Title: Bacillus subtilis pbpC (Penicillin-binding protein 3) [P42971]

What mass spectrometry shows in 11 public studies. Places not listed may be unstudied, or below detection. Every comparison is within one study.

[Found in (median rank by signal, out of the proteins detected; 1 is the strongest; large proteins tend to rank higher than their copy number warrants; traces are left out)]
* cultured cells; #460 of 1700 (8 studies, middle half 390 to 590)
* pellicle biofilm; #570 of 2500 (1 study)
* spores; #670 of 1500 (2 studies, 580 to 760)

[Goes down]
* Bacillus subtilis PY79 cells with stop codons in rsbRA and rsbS and deletion of other stressosome components | 3% ethanol (60 min) vs untreated, in rsbRA/rsbS stop-codon strain | 1.6x (n=3)